Title: Klhdc10 – Kelch domain-containing protein 10, Mus musculus [Q6PAR0]

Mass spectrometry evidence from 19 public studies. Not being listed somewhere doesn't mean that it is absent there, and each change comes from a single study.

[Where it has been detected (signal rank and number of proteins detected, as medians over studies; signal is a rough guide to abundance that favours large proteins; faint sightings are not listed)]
- primary neurons: rank 980 of 9200 (1 study)
- testis: rank 4500 of 9500 (2 studies, 4000 to 5000)
- muscle stem cells: rank 3900 of 6900 (1 study)
- B16-F10 cells: rank 4200 of 7400 (1 study)
- ML-1 cells: rank 4900 of 7000 (1 study)
- cortical neurons: rank 5800 of 8600 (1 study)

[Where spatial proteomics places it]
- cytoplasm: liver

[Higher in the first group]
- activated vs naive — primary B cells from mouse lymph nodes — quantified only in Activated control (n=3)
- LPS (10 ng/ml, 24 h) vs untreated — bone marrow-derived macrophages differentiated in vitro with M-CSF from C57BL/6J mice — 2.1× (n=4)
- CD3/CD28 activation for 24 h vs non-stimulated, empty vector — primary CD4+ T cells from mice transduced with an empty vector — 1.8× (n=4)
- CD3/CD28 activation for 48 h vs non-stimulated, empty vector — primary CD4+ T cells from mice transduced with an empty vector — 2.3× (n=4)
- CD3/CD28 stimulation for 48 h vs not stimulated, Foxk1 knockout — CD8+ T cells from wild-type mice — 4.7× (n=4)
- LPS vs untreated, in ROSA control knockout cells — RAW264.7-Dox-Cas9 mouse macrophage cells with Cas9 induced by doxycycline — 5.4× (n=3)

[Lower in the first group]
- Ybx1 shRNA knockdown vs non-targeting shRNA — mouse Ba/F3 pro-B cells expressing JAK2 V617F — 1.7× (n=4)
- midostaurin (100 nM, 24 h) vs untreated — subcellular fractions of mouse Ba/F3 cells expressing FLT3-ITD in the juxtamembrane domain — quantified only in JMD F2 untreated (n=3)
- 200 nM halofuginone (5 h) vs untreated, in eIF2α S/S cells — mouse embryonic fibroblasts with wild-type eIF2α (S/S) — 1.7× (n=2)
- 200 nM halofuginone (5 h) vs untreated, in eIF2α A/A cells — mouse embryonic fibroblasts with non-phosphorylatable eIF2α (S51A, A/A) — 1.5× (n=2)
- Ctu1 knockout vs control, both with 50 nM rapamycin — mouse EPP2 pancreatic cancer cells with doxycycline-induced Cas9 — 1.7× (n=5)
- 50 nM rapamycin (40 h) vs DMSO in Ctu1 knockout cells — mouse EPP2 pancreatic cancer cells with doxycycline-induced Cas9 — 1.7× (n=5)
- 50 nM rapamycin (40 h) vs DMSO in Elp3 knockout cells — mouse EPP2 pancreatic cancer cells with doxycycline-induced Cas9 — 1.7× (n=5)
- zygotene vs leptotene spermatocytes — sorted male germ cells from mouse testis — 1.9× (n=3)

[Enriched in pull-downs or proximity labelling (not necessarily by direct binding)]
- FLAG-Egr1-uORF pull-down vs NIF control pull-down, without cLTP — anti-FLAG pull-downs from cultured mouse primary neurons — quantified only in uORF basal (n=3)
- FLAG-Egr1-uORF pull-down vs NIF control pull-down, with 1 h cLTP — anti-FLAG pull-downs from cultured mouse primary neurons — quantified only in uORF cLTP (n=3)